## ACSBG1 – Long-chain-fatty-acid--CoA ligase ACSBG1 in Macaca fascicularis [Q4R4P9]

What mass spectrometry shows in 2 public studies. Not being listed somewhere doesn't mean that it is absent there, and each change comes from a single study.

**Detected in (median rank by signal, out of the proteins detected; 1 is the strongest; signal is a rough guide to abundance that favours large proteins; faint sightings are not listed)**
- spinal cord  #960 of 5200 (1 study)
- cerebral cortex  #2200 of 5300 (1 study)

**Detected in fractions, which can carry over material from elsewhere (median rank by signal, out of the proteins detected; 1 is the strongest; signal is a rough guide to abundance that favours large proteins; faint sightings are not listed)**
- cerebral cortex, synaptosomes  #2200 of 7900 (1 study)